Title: Hordeum vulgare A0A287MHW4 Uncharacterized protein

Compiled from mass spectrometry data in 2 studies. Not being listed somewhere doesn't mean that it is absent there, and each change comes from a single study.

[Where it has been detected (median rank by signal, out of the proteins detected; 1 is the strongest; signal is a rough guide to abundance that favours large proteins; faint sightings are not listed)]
- root — no. 990 of 1900 (1 study)
- root tip — no. 2500 of 3900 (1 study)

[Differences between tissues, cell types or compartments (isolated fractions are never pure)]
- shoot vs root, untreated [Hordeum vulgare]: quantified only in root control (n=3)